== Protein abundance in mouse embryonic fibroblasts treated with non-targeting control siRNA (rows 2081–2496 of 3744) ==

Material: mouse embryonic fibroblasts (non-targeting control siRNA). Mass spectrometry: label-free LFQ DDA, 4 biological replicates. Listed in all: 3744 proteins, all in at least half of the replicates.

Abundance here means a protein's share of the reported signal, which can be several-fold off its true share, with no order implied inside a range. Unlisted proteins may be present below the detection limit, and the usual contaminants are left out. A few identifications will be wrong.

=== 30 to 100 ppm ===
Aatf – Protein AATF [Q9JKX4]
Abca3 – Phospholipid-transporting ATPase ABCA3 [Q8R420]
Ablim1 – Actin-binding LIM protein 1 [Q8K4G5]
Acacb – Acetyl-CoA carboxylase 2 [E9Q4Z2]
Acot8 – Acyl-coenzyme A thioesterase 8 [P58137]
Acox1 – Peroxisomal acyl-coenzyme A oxidase 1 [Q9R0H0]
Adam9 – Disintegrin and metalloproteinase domain-containing protein 9 [Q61072]
Adissp – Adipose-secreted signaling protein [Q9D1K7]
Adprh – ADP-ribosylhydrolase ARH1 [P54923]
Agfg2 – Arf-GAP domain and FG repeat-containing protein 2 [Q80WC7]
Agk – Acylglycerol kinase, mitochondrial [Q9ESW4]
Ahsa2 – Activator of 90 kDa heat shock protein ATPase homolog 2 [Q8N9S3]
Aldh3a2 – Aldehyde dehydrogenase family 3 member A2 [P47740]
Aldoc – Fructose-bisphosphate aldolase C [P05063]
Alg5 – Dolichyl-phosphate beta-glucosyltransferase [Q9DB25]
Anapc7 – Anaphase-promoting complex subunit 7 [Q9WVM3]
Ankrd17 – Ankyrin repeat domain-containing protein 17 [Q99NH0]
Aplp2 – Amyloid beta precursor like protein 2 [Q06335]
Apmap – Adipocyte plasma membrane-associated protein [Q9D7N9]
Armc1 – Armadillo repeat-containing protein 1 [Q9D7A8]
Armc10 – Armadillo repeat-containing protein 10 [Q9D0L7]
Arpc1a – Actin-related protein 2/3 complex subunit 1A [Q9R0Q6]
Arpin – Arpin [Q9D0A3]
Arsb – Arylsulfatase B [P50429]
Aspscr1 – Tether containing UBX domain for GLUT4 [Q8VBT9]
Atad3a – ATPase family AAA domain-containing protein 3A [Q925I1]
Atl2 – Atlastin-2 [Q6PA06]
Atp13a1 – Endoplasmic reticulum transmembrane helix translocase [Q9EPE9]
Aup1 – Lipid droplet-regulating VLDL assembly factor AUP1 [P70295]
Aurkb – Aurora kinase B [O70126]
Bag2 – BAG family molecular chaperone regulator 2 [Q91YN9]
Bcat2 – Branched-chain-amino-acid aminotransferase, mitochondrial [O35855]
Bcl10 – B-cell lymphoma/leukemia 10 [Q9Z0H7]
Bod1l – Biorientation of chromosomes in cell division protein 1-like 1 [E9Q6J5]
Brd4 – Bromodomain-containing protein 4 [Q9ESU6]
Bzw2 – eIF5-mimic protein 1 [Q91VK1]
Camk2g – Calcium/calmodulin-dependent protein kinase type II subunit gamma [Q923T9]
Cand2 – Cullin-associated NEDD8-dissociated protein 2 [Q6ZQ73]
Casp7 – Caspase-7 [P97864]
Cav1 – Caveolin-1 [P49817]
Cav2 – Caveolin-2 [Q9WVC3]
Ccdc12 – Coiled-coil domain-containing protein 12 [Q8R344]
Ccdc43 – Coiled-coil domain-containing protein 43 [Q9CR29]
Ccdc50 – Coiled-coil domain-containing protein 50 [Q810U5]
Ccs – Copper chaperone for superoxide dismutase [Q9WU84]
Cdc73 – Parafibromin [Q8JZM7]
Cdk11b – Cyclin-dependent kinase 11B [P24788]
Cetn2 – Centrin-2 [Q9R1K9]
Chchd4 – Mitochondrial intermembrane space import and assembly protein 40 [Q8VEA4]
Chd1 – Chromodomain-helicase-DNA-binding protein 1 [P40201]
Chmp5 – Charged multivesicular body protein 5 [Q9D7S9]
Clasp1 – CLIP-associating protein 1 [Q80TV8]
Clcc1 – Chloride channel CLIC-like protein 1 [Q99LI2]
Clpp – ATP-dependent Clp protease proteolytic subunit, mitochondrial [O88696]
Cluh – Clustered mitochondria protein homolog [Q5SW19]
Cnot2 – CCR4-NOT transcription complex subunit 2 [Q8C5L3]
Cnp – 2',3'-cyclic-nucleotide 3'-phosphodiesterase [P16330]
Coa3 – Cytochrome c oxidase assembly factor 3 homolog, mitochondrial [Q9D2R6]
Cpsf1 – Cleavage and polyadenylation specificity factor subunit 1 [Q9EPU4]
Cpsf2 – Cleavage and polyadenylation specificity factor subunit 2 [O35218]
Crkl – Crk-like protein [P47941]
Csk – Tyrosine-protein kinase CSK [P41241]
Cstf1 – Cleavage stimulation factor subunit 1 [Q99LC2]
Cstf3 – Cleavage stimulation factor subunit 3 [Q99LI7]
Ctbp2 – C-terminal-binding protein 2 [P56546]
Ctps2 – CTP synthase 2 [P70303]
Cul1 – Cullin-1 [Q9WTX6]
Cul5 – Cullin-5 [Q9D5V5]
Custos – Protein CUSTOS [Q3UY34]
Dbr1 – Lariat debranching enzyme [Q923B1]
Dcaf13 – DDB1- and CUL4-associated factor 13 [Q6PAC3]
Dcaf8 – DDB1- and CUL4-associated factor 8 [Q8N7N5]
Dck – Deoxycytidine kinase [P43346]
Dctn4 – Dynactin subunit 4 [Q8CBY8]
Dcun1d1 – DCN1-like protein 1 [Q9QZ73]
Ddi2 – Protein DDI1 homolog 2 [A2ADY9]
Ddx20 – Probable ATP-dependent RNA helicase DDX20 [Q9JJY4]
Ddx47 – Probable ATP-dependent RNA helicase DDX47 [Q9CWX9]
Ddx50 – ATP-dependent RNA helicase DDX50 [Q99MJ9]
Ddx52 – Probable ATP-dependent RNA helicase DDX52 [Q8K301]
Decr1 – 2,4-dienoyl-CoA reductase [(3E)-enoyl-CoA-producing], mitochondrial [Q9CQ62]
Degs1 – Sphingolipid delta(4)-desaturase DES1 [O09005]
Dhrs4 – Dehydrogenase/reductase SDR family member 4 [Q99LB2]
Dhx36 – ATP-dependent DNA/RNA helicase DHX36 [Q8VHK9]
Diaph3 – Protein diaphanous homolog 3 [Q9Z207]
Dlgap4 – Disks large-associated protein 4 [B1AZP2]
Dlgap5 – Disks large-associated protein 5 [Q8K4R9]
Dnajb4 – DnaJ homolog subfamily B member 4 [Q9D832]
Dnajc10 – DnaJ homolog subfamily C member 10 [Q9DC23]
Dnajc13 – DnaJ heat shock protein family (Hsp40) member C13 [G3X922]
Dnajc21 – DnaJ homolog subfamily C member 21 [E9Q8D0]
Dock11 – Dedicator of cytokinesis protein 11 [A2AF47]
Dohh – Deoxyhypusine hydroxylase [Q99LN9]
Drap1 – Dr1-associated corepressor [Q9D6N5]
Dvl2 – Segment polarity protein dishevelled homolog DVL-2 [Q60838]
Ecpas – Proteasome adapter and scaffold protein ECM29 [Q6PDI5]
Egfr – Epidermal growth factor receptor [Q01279]
Eif1ad – Probable RNA-binding protein EIF1AD [Q3THJ3]
Eif2b1 – Translation initiation factor eIF2B subunit alpha [Q99LC8]
Eif2b4 – Translation initiation factor eIF2B subunit delta [Q61749]
Eif2b5 – Translation initiation factor eIF2B subunit epsilon [Q8CHW4]
Eif4e2 – Eukaryotic translation initiation factor 4E type 2 [Q8BMB3]
Elp2 – Elongator complex protein 2 [Q91WG4]
Elp3 – Elongator complex protein 3 [Q9CZX0]
Emc3 – ER membrane protein complex subunit 3 [Q99KI3]
Emc6 – ER membrane protein complex subunit 6 [Q9CQW0]
Emc7 – Endoplasmic reticulum membrane protein complex subunit 7 [Q9EP72]
Enah – Protein enabled homolog [Q03173]
Eno3 – Beta-enolase [P21550]
Ensa – Alpha-endosulfine [P60840]
Eps15l1 – Epidermal growth factor receptor substrate 15-like 1 [Q60902]
Erap1 – Endoplasmic reticulum aminopeptidase 1 [Q9EQH2]
Ercc6l – DNA excision repair protein ERCC-6-like [Q8BHK9]
Eri1 – 3'-5' exoribonuclease 1 [Q7TMF2]
Erlin1 – Erlin-1 [Q91X78]
Ero1a – ERO1-like protein alpha [Q8R180]
Esyt2 – Extended synaptotagmin-2 [Q3TZZ7]
Etfdh – Electron transfer flavoprotein-ubiquinone oxidoreductase, mitochondrial [Q921G7]
Exoc2 – Exocyst complex component 2 [Q9D4H1]
Exoc4 – Exocyst complex component 4 [O35382]
Exosc10 – Exosome complex component 10 [P56960]
Exosc2 – Exosome complex component RRP4 [Q8VBV3]
Exosc9 – Exosome complex component RRP45 [Q9JHI7]
Fam114a1 – Protein Noxp20 [Q9D281]
Fam177a1 – Protein FAM177A1 [Q8BR63]
Fhl2 – Four and a half LIM domains protein 2 [O70433]
Fndc3b – Fibronectin type III domain-containing protein 3B [Q6NWW9]
Frg1 – Protein FRG1 [P97376]
Fth1 – Ferritin heavy chain [P09528]
Ftl1 – Ferritin light chain 1 [P29391]
Gabpa – GA-binding protein alpha chain [Q00422]
Gak – Cyclin-G-associated kinase [Q99KY4]
Gatad2a – Transcriptional repressor p66 alpha [Q8CHY6]
Gba1 – Lysosomal acid glucosylceramidase [P17439]
Gbf1 – Golgi-specific brefeldin A-resistance guanine nucleotide exchange factor 1 [Q6DFZ1]
Gdpd1 – Lysophospholipase D GDPD1 [Q9CRY7]
Gfer – FAD-linked sulfhydryl oxidase ALR [P56213]
Gga3 – ADP-ribosylation factor-binding protein GGA3 [Q8BMI3]
Gipc1 – PDZ domain-containing protein GIPC1 [Q9Z0G0]
Glmp – Glycosylated lysosomal membrane protein [Q9JHJ3]
Gltp – Glycolipid transfer protein [Q9JL62]
Gna11 – Guanine nucleotide-binding protein subunit alpha-11 [P21278]
Golga2 – Golgin subfamily A member 2 [Q921M4]
Golm1 – Golgi membrane protein 1 [Q91XA2]
Golph3 – Golgi phosphoprotein 3 [Q9CRA5]
Gphn – Gephyrin [Q8BUV3]
Gstm5 – Glutathione S-transferase Mu 5 [P48774]
Hagh – Hydroxyacylglutathione hydrolase, mitochondrial [Q99KB8]
Hdac2 – Histone deacetylase 2 [P70288]
Hdac6 – Protein deacetylase HDAC6 [Q9Z2V5]
Hdhd2 – Haloacid dehalogenase-like hydrolase domain-containing protein 2 [Q3UGR5]
Hgh1 – Protein HGH1 homolog [Q8C3I8]
Hgs – Hepatocyte growth factor-regulated tyrosine kinase substrate [Q99LI8]
Hmgcl – Hydroxymethylglutaryl-CoA lyase, mitochondrial [P38060]
Hpcal1 – Hippocalcin-like protein 1 [P62748]
Hspbp1 – Hsp70-binding protein 1 [Q99P31]
Ifitm3 – Interferon-induced transmembrane protein 3 [Q9CQW9]
Imp3 – U3 small nucleolar ribonucleoprotein protein IMP3 [Q921Y2]
Irak4 – Interleukin-1 receptor-associated kinase 4 [Q8R4K2]
Isg15 – Ubiquitin-like protein ISG15 [Q64339]
Ist1 – IST1 homolog [Q9CX00]
Isy1 – Pre-mRNA-splicing factor ISY1 homolog [Q69ZQ2]
Jmjd6 – Bifunctional arginine demethylase and lysyl-hydroxylase JMJD6 [Q9ERI5]
Jund – Transcription factor JunD [P15066]
Kct2 – Keratinocyte-associated transmembrane protein 2 [Q8K201]
Kctd17 – Potassium channel tetramerisation domain containing 17 [E0CYQ0]
Kdm2a – Lysine-specific demethylase 2A [P59997]
Kif20a – Kinesin-like protein KIF20A [P97329]
Kif23 – Kinesin-like protein KIF23 [E9Q5G3]
Kif2a – Kinesin-like protein KIF2A [P28740]
Kif2c – Kinesin-like protein KIF2C [Q922S8]
Knstrn – Small kinetochore-associated protein [Q9D9Z1]
Kras/Hras – GTPase KRas [P32883]
Las1l – Ribosomal biogenesis protein LAS1L [A2BE28]
Ldhb – L-lactate dehydrogenase B chain [P16125]
Leo1 – RNA polymerase-associated protein LEO1 [Q5XJE5]
Lgmn – Legumain [O89017]
Llph – Protein LLP homolog [Q9D945]
Loxl2 – Lysyl oxidase homolog 2 [P58022]
Ly75 – Lymphocyte antigen 75 [Q60767]
Lypla2 – Acyl-protein thioesterase 2 [Q9WTL7]
Macf1 – Microtubule-actin cross-linking factor 1, isoforms 1/2/3/4 [Q9QXZ0]
Mad1l1 – Mitotic spindle assembly checkpoint protein MAD1 [Q9WTX8]
Map7d1 – MAP7 domain-containing protein 1 [A2AJI0]
Mapk14 – Mitogen-activated protein kinase 14 [P47811]
Mcu – Calcium uniporter protein, mitochondrial [Q3UMR5]
Mia3 – Transport and Golgi organization protein 1 homolog [Q8BI84]
Mlkl – Mixed lineage kinase domain-like protein [Q9D2Y4]
Mob4 – MOB-like protein phocein [Q6PEB6]
Mov10 – Putative helicase MOV-10 [P23249]
Mphosph10 – U3 small nucleolar ribonucleoprotein protein MPP10 [Q810V0]
Mpi – Mannose-6-phosphate isomerase [Q924M7]
Mre11 – Double-strand break repair protein MRE11 [Q61216]
Mrpl45 – Large ribosomal subunit protein mL45 [Q9D0Q7]
Mrpl50 – Large ribosomal subunit protein mL50 [Q8VDT9]
Mrpl9 – Large ribosomal subunit protein bL9m [Q99N94]
Mrps18b – Small ribosomal subunit protein mS40 [Q99N84]
Mrps2 – Small ribosomal subunit protein uS2m [Q924T2]
Mrps26 – Small ribosomal subunit protein mS26 [Q80ZS3]
Mrps31 – Small ribosomal subunit protein mS31 [Q61733]
Mrps5 – Small ribosomal subunit protein uS5m [Q99N87]
Mrps7 – Small ribosomal subunit protein uS7m [Q80X85]
Mtarc2 – Mitochondrial amidoxime reducing component 2 [Q922Q1]
Mtx2 – Metaxin-2 [O88441]
Myo1b – Unconventional myosin-Ib [P46735]
Nacc1/Nacc2 – Nucleus accumbens-associated protein 1 [Q7TSZ8]
Nat10 – RNA cytidine acetyltransferase [Q8K224]
Ncam1 – Neural cell adhesion molecule 1 [P13595]
Ncapd3 – Condensin-2 complex subunit D3 [Q6ZQK0]
Ncoa5 – Nuclear receptor coactivator 5 [Q91W39]
Ncstn – Nicastrin [P57716]
Ndufa10 – NADH dehydrogenase [ubiquinone] 1 alpha subcomplex subunit 10, mitochondrial [Q99LC3]
Ndufa12 – NADH dehydrogenase [ubiquinone] 1 alpha subcomplex subunit 12 [Q7TMF3]
Ndufa5 – NADH dehydrogenase [ubiquinone] 1 alpha subcomplex subunit 5 [Q9CPP6]
Ndufa6 – NADH dehydrogenase [ubiquinone] 1 alpha subcomplex subunit 6 [Q9CQZ5]
Ndufs5 – NADH dehydrogenase [ubiquinone] iron-sulfur protein 5 [Q99LY9]
Ndufs8 – NADH dehydrogenase [ubiquinone] iron-sulfur protein 8, mitochondrial [Q8K3J1]
Necap2 – Adaptin ear-binding coat-associated protein 2 [Q9D1J1]
Nenf – Neudesin [Q9CQ45]
Nfs1 – Cysteine desulfurase [Q9Z1J3]
Nherf2 – Na(+)/H(+) exchange regulatory cofactor NHE-RF2 [Q9JHL1]
Nhlrc2 – NHL repeat-containing protein 2 [Q8BZW8]
Nif3l1 – NIF3-like protein 1 [Q9EQ80]
Nisch – Nischarin [Q80TM9]
Nol11 – Nucleolar protein 11 [Q8BJW5]
Nol7 – U3 small nucleolar RNA-associated protein NOL7 [Q9D7Z3]
Nop16 – Nucleolar protein 16 [Q9CPT5]
Nptn – Neuroplastin [P97300]
Nqo1 – NAD(P)H dehydrogenase [quinone] 1 [Q64669]
Nras – GTPase NRas [P08556]
Nub1 – NEDD8 ultimate buster 1 [P54729]
Nubp1 – Cytosolic Fe-S cluster assembly factor NUBP1 [Q9R060]
Nubp2 – Cytosolic Fe-S cluster assembly factor NUBP2 [Q9R061]
Nudt2 – Bis(5'-nucleosyl)-tetraphosphatase [asymmetrical] [P56380]
Nup153 – Nuclear pore complex protein Nup153 [E9Q3G8]
Nup214 – Nuclear pore complex protein Nup214 [Q80U93]
Nup88 – Nuclear pore complex protein Nup88 [Q8CEC0]
Nvl – Nuclear valosin-containing protein-like [Q9DBY8]
Ogfr – Opioid growth factor receptor [Q99PG2]
Osbp – Oxysterol-binding protein 1 [Q3B7Z2]
Paip1 – Polyadenylate-binding protein-interacting protein 1 [Q8VE62]
Palm – Paralemmin-1 [Q9Z0P4]
Parp3 – Protein mono-ADP-ribosyltransferase PARP3 [Q3ULW8]
Pcdh19 – Protocadherin-19 [Q80TF3]
Pdcd10 – Programmed cell death protein 10 [Q8VE70]
Pdcd2 – Programmed cell death protein 2 [P46718]
Pds5a – Sister chromatid cohesion protein PDS5 homolog A [Q6A026]
Pdxdc1 – Pyridoxal-dependent decarboxylase domain-containing protein 1 [Q99K01]
Phax – Phosphorylated adapter RNA export protein [Q9JJT9]
Phf10 – PHD finger protein 10 [Q9D8M7]
Phip – PH-interacting protein [Q8VDD9]
Pkn2 – Serine/threonine-protein kinase N2 [Q8BWW9]
Plcb3 – 1-phosphatidylinositol 4,5-bisphosphate phosphodiesterase beta-3 [P51432]
Plekho2 – Pleckstrin homology domain-containing family O member 2 [Q8K124]
Plk1 – Serine/threonine-protein kinase PLK1 [Q07832]
Plpbp – Pyridoxal phosphate homeostasis protein [Q9Z2Y8]
Plscr3 – Phospholipid scramblase 3 [Q9JIZ9]
Pml – Protein PML [Q60953]
Pmpcb – Mitochondrial-processing peptidase subunit beta [Q9CXT8]
Pnpt1 – Polyribonucleotide nucleotidyltransferase 1, mitochondrial [Q8K1R3]
Poglut2 – Protein O-glucosyltransferase 2 [Q9JHP7]
Pola2 – DNA polymerase alpha subunit B [P33611]
Poldip2 – Polymerase delta-interacting protein 2 [Q91VA6]
Pop1 – Processing of precursor 1, ribonuclease P/MRP family, (S. cerevisiae) [Q9D4G5]
Ppan – Suppressor of SWI4 1 homolog [Q91YU8]
Ppic – Peptidyl-prolyl cis-trans isomerase C [P30412]
Ppif – Peptidyl-prolyl cis-trans isomerase F, mitochondrial [Q99KR7]
Ppig – Peptidyl-prolyl cis-trans isomerase G [A2AR02]
Ppm1b – Protein phosphatase 1B [P36993]
Ppp1r18 – Phostensin [Q8BQ30]
Ppp3r1 – Calcineurin subunit B type 1 [Q63810]
Ppp4r3b – Serine/threonine-protein phosphatase 4 regulatory subunit 3B [Q922R5]
Ppp6r1 – Serine/threonine-protein phosphatase 6 regulatory subunit 1 [Q7TSI3]
Prc1 – Protein regulator of cytokinesis 1 [Q99K43]
Prkab1 – 5'-AMP-activated protein kinase subunit beta-1 [Q9R078]
Prpf38a – Pre-mRNA-splicing factor 38A [Q4FK66]
Prpsap2 – Phosphoribosyl pyrophosphate synthase-associated protein 2 [Q8R574]
Ptges2 – Prostaglandin E synthase 2 [Q8BWM0]
Ptgis – Prostacyclin synthase [O35074]
Ptgr1 – Prostaglandin reductase 1 [Q91YR9]
Ptpn2 – Tyrosine-protein phosphatase non-receptor type 2 [Q06180]
Ptpn23 – Tyrosine-protein phosphatase non-receptor type 23 [Q6PB44]
Pura – Transcriptional activator protein Pur-alpha [P42669]
Pus1 – Pseudouridylate synthase 1 homolog [Q9WU56]
Pxdn – Peroxidasin homolog [Q3UQ28]
Pxn – Paxillin [Q8VI36]
Pym1 – Partner of Y14 and mago [Q8CHP5]
Q80X32 – UPF0461 protein C5orf24 homolog
Q8C3W1 – Uncharacterized protein C1orf198 homolog
Q9D937 – Uncharacterized protein C11orf98 homolog
Rab21 – Ras-related protein Rab-21 [P35282]
Rab31 – Ras-related protein Rab-31 [Q921E2]
Rab3b – Ras-related protein Rab-3B [Q9CZT8]
Rab3gap1 – Rab3 GTPase-activating protein catalytic subunit [Q80UJ7]
Rab9a – Ras-related protein Rab-9A [Q9R0M6]
Rabgap1 – Rab GTPase-activating protein 1 [A2AWA9]
Rabggtb – Geranylgeranyl transferase type-2 subunit beta [P53612]
Rad23a – UV excision repair protein RAD23 homolog A [P54726]
Rad50 – DNA repair protein RAD50 [P70388]
Rbpj – Recombining binding protein suppressor of hairless [P31266]
Rfc1 – Replication factor C subunit 1 [P35601]
Rgs10 – Regulator of G-protein signaling 10 [Q9CQE5]
Rif1 – Telomere-associated protein RIF1 [Q6PR54]
Rnaseh2a – Ribonuclease H2 subunit A [Q9CWY8]
Rnaset2b/Rnaset2a – Ribonuclease T2-B [C0HKG6]
RO60 – RNA-binding protein Ro60 [O08848]
Rpf2 – Ribosome production factor 2 homolog [Q9JJ80]
Rpp30 – Ribonuclease P protein subunit p30 [O88796]
Rrp7a – Ribosomal RNA-processing protein 7 homolog A [Q9D1C9]
RtcA – RNA 3'-terminal phosphate cyclase [Q9D7H3]
Rtf1 – RNA polymerase-associated protein RTF1 homolog [A2AQ19]
Saal1 – Protein SAAL1 [Q9D2C2]
Scamp2 – Secretory carrier-associated membrane protein 2 [Q9ERN0]
Sec11a – Signal peptidase complex catalytic subunit SEC11A [Q9R0P6]
Septin10 – Septin-10 [Q8C650]
Sh3glb2 – Endophilin-B2 [Q8R3V5]
Shoc2 – Leucine-rich repeat protein SHOC-2 [O88520]
Slc12a7 – Solute carrier family 12 member 7 [Q9WVL3]
Slc25a10 – Mitochondrial dicarboxylate carrier [Q9QZD8]
Slc25a13 – Electrogenic aspartate/glutamate antiporter SLC25A13, mitochondrial [Q9QXX4]
Slc35e1 – Solute carrier family 35 member E1 [Q8CD26]
Slc4a1ap – Solute carrier family 4 (anion exchanger), member 1, adaptor protein [E9Q585]
Sltm – SAFB-like transcription modulator [Q8CH25]
Smap – Small acidic protein [Q9R0P4]
Smap1 – Stromal membrane-associated protein 1 [Q91VZ6]
Smarcd2 – SWI/SNF-related matrix-associated actin-dependent regulator of chromatin subfamily D member 2 [Q99JR8]
Soat1 – Sterol O-acyltransferase 1 [Q61263]
Son – Protein SON [Q9QX47]
Spc24 – Kinetochore protein Spc24 [Q9D083]
Src – Proto-oncogene tyrosine-protein kinase Src [P05480]
Srgap2 – SLIT-ROBO Rho GTPase-activating protein 2 [Q91Z67]
Stag1 – Cohesin subunit SA-1 [Q9D3E6]
Stag2 – Cohesin subunit SA-2 [O35638]
Stat6 – Signal transducer and transcription activator 6 [P52633]
Stk3 – Serine/threonine-protein kinase 3 [Q9JI10]
Stom – Stomatin [P54116]
Strn3 – Striatin-3 [Q9ERG2]
Stt3b – Dolichyl-diphosphooligosaccharide--protein glycosyltransferase subunit STT3B [Q3TDQ1]
Stx5 – Syntaxin-5 [Q8K1E0]
Sugp1 – SURP and G-patch domain-containing protein 1 [Q8CH02]
Sun1 – SUN domain-containing protein 1 [Q9D666]
Supt4h1b/Supt4h1a – Transcription elongation factor SPT4-B [Q9Z199]
Supt6h – Transcription elongation factor SPT6 [Q62383]
Sympk – Symplekin [Q80X82]
Szrd1 – SUZ RNA-binding domain-containing [Q6NXN1]
Taf15 – TAF15 RNA polymerase II, TATA box binding protein (TBP)-associated factor [Q8BQ46]
Tes – Testin [P47226]
Thoc1 – THO complex subunit 1 [Q8R3N6]
Thoc2 – THO complex subunit 2 [B1AZI6]
Thoc6 – THO complex subunit 6 homolog [Q5U4D9]
Thumpd1 – THUMP domain-containing protein 1 [Q99J36]
Timeless – Protein timeless homolog [Q9R1X4]
Timm23 – Mitochondrial import inner membrane translocase subunit Tim23 [Q9WTQ8]
Timm44 – Mitochondrial import inner membrane translocase subunit TIM44 [O35857]
Tk1 – Thymidine kinase, cytosolic [P04184]
Tm9sf4 – Transmembrane 9 superfamily member 4 [Q8BH24]
Tmco1 – Calcium load-activated calcium channel [Q921L3]
Tmed7 – Transmembrane emp24 domain-containing protein 7 [E9Q7G1]
Tmem11 – Transmembrane protein 11, mitochondrial [Q8BK08]
Tmem165 – Putative divalent cation/proton antiporter TMEM165 [P52875]
Tnfaip8 – Tumor necrosis factor alpha-induced protein 8 [Q921Z5]
Tnpo2 – Transportin-2 [Q99LG2]
Tns3 – Tensin-3 [Q5SSZ5]
Topbp1 – DNA topoisomerase 2-binding protein 1 [Q6ZQF0]
Tor1b – Torsin-1B [Q9ER41]
Tox4 – TOX high mobility group box family member 4 [Q8BU11]
Tpx2 – Targeting protein for Xklp2 [A2APB8]
Tradd – Tumor necrosis factor receptor type 1-associated DEATH domain protein [Q3U0V2]
Trappc3 – Trafficking protein particle complex subunit 3 [O55013]
Trim47 – E3 ubiquitin-protein ligase TRIM47 [Q8C0E3]
Trip12 – E3 ubiquitin-protein ligase TRIP12 [G5E870]
Trnt1 – CCA tRNA nucleotidyltransferase 1, mitochondrial [Q8K1J6]
Trrap – Transformation/transcription domain-associated protein [Q80YV3]
Tsr2 – Pre-rRNA-processing protein TSR2 homolog [Q8C8T8]
Ttc27 – Tetratricopeptide repeat protein 27 [Q8CD92]
Tubg1/Tubg2 – Tubulin gamma-1 chain [P83887]
Txndc9 – Thioredoxin domain-containing protein 9 [Q9CQ79]
Uap1 – UDP-N-acetylhexosamine pyrophosphorylase [Q91YN5]
Ube2e2/Ube2e3 – Ubiquitin-conjugating enzyme E2 E2 [Q91W82]
Ube2o – (E3-independent) E2 ubiquitin-conjugating enzyme UBE2O [Q6ZPJ3]
Ube2s – Ubiquitin-conjugating enzyme E2 S [Q921J4]
Ube2v2 – Ubiquitin-conjugating enzyme E2 variant 2 [Q9D2M8]
Ube3c – Ubiquitin-protein ligase E3C [Q80U95]
Ube4b – Ubiquitin conjugation factor E4 B [Q9ES00]
Ubfd1 – Ubiquitin domain-containing protein UBFD1 [Q78JW9]
Uck2 – Uridine-cytidine kinase 2 [Q99PM9]
Unc119b – Protein unc-119 homolog B [Q8C4B4]
Unc45a – Protein unc-45 homolog A [Q99KD5]
Usp15 – Ubiquitin carboxyl-terminal hydrolase 15 [Q8R5H1]
Usp19 – Ubiquitin carboxyl-terminal hydrolase 19 [Q3UJD6]
Utp14a – U3 small nucleolar RNA-associated protein 14 homolog A [Q640M1]
Utp15 – U3 small nucleolar RNA-associated protein 15 homolog [Q8C7V3]
Utp20 – Small subunit processome component 20 homolog [Q5XG71]
Utp3 – Something about silencing protein 10 [Q9JI13]
Utp6 – U3 small nucleolar RNA-associated protein 6 homolog [Q8VCY6]
Vps26b – Vacuolar protein sorting-associated protein 26B [Q8C0E2]
Vps28 – Vacuolar protein sorting-associated protein 28 homolog [Q9D1C8]
Vps33a – Vacuolar protein sorting-associated protein 33A [Q9D2N9]
Vrk1 – Serine/threonine-protein kinase VRK1 [Q80X41]
Vta1 – Vacuolar protein sorting-associated protein VTA1 homolog [Q9CR26]
Vwa5a – von Willebrand factor A domain-containing protein 5A [Q99KC8]
Wbp4 – WW domain-binding protein 4 [Q61048]
Wdr33 – pre-mRNA 3' end processing protein WDR33 [Q8K4P0]
Wdr48 – WD repeat-containing protein 48 [Q8BH57]
Wdr82 – WD repeat-containing protein 82 [Q8BFQ4]
Wipi2 – WD repeat domain phosphoinositide-interacting protein 2 [Q80W47]
Wtap – Pre-mRNA-splicing regulator WTAP [Q9ER69]
Xab2 – Pre-mRNA-splicing factor SYF1 [Q9DCD2]
Xpo7 – Exportin-7 [Q9EPK7]
Xpot – Exportin-T [Q9CRT8]
Xrcc6 – X-ray repair cross-complementing protein 6 [P23475]
Yap1 – Transcriptional coactivator YAP1 [P46938]
Zc3h11a – Zinc finger CCCH domain-containing protein 11A [Q6NZF1]
Zc3h14 – Zinc finger CCCH domain-containing protein 14 [Q8BJ05]
Zc3h4 – Zinc finger CCCH domain-containing protein 4 [Q6ZPZ3]
Zcchc8 – Zinc finger CCHC domain-containing protein 8 [Q9CYA6]